# Serpin H1 (Serpinh1) in Cricetulus griseus

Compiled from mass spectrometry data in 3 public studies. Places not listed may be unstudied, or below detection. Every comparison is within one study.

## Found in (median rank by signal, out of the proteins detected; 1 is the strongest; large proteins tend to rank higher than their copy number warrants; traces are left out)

  CHO-K1 cells | #10 of 820 (2 studies, 7 to 14)
  CHO cells | #13 of 1100 (1 study)

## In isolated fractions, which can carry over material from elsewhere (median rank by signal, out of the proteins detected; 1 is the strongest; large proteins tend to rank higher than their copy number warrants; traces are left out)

  CHO-K1 cells, extracellular vesicles | #71 of 280 (1 study)

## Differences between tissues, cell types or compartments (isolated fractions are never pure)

  Cricetulus griseus CHO-K1 cells; small extracellular vesicles vs microvesicles, logarithmic phase: 4.7-fold higher (n=2)
  Cricetulus griseus CHO-K1 cells; small extracellular vesicles vs microvesicles, late death phase: 9.7-fold higher (n=2)
  Cricetulus griseus CHO-K1 cells; small extracellular vesicles vs soluble host cell protein, late death phase: 13-fold higher (n=2)